**UPF0462 protein C4orf33 homolog (zgc:77739) in Danio rerio**

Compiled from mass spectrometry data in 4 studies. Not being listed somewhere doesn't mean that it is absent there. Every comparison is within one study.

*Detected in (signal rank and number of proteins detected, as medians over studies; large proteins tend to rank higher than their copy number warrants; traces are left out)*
  gastrointestinal tract; rank 130 of 1700 (1 study)
  liver; rank 400 of 5200 (1 study)
  sperm; rank 2100 of 4700 (1 study)
  larva; rank 3500 of 6000 (1 study)